PR-5x Osmotin-like protein PR-5x in Solanum lycopersicum

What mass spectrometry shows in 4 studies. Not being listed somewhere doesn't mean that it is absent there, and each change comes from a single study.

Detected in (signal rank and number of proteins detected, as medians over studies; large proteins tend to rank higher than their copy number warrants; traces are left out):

* xylem sap (Solanum lycopersicum with Fusarium oxysporum)	#68 of 360 (1 study)
* leaf	#200 of 2100 (1 study)
* xylem sap	#190 of 340 (1 study)

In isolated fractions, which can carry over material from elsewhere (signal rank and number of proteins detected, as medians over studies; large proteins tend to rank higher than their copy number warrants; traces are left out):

* leaf, apoplast	#59 of 520 (1 study)
* phloem exudate	#130 of 1900 (1 study)

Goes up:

* xylem sap of susceptible C32 tomato plants | Fusarium oxysporum f.sp. lycopersici vs mock | 19× (n=4)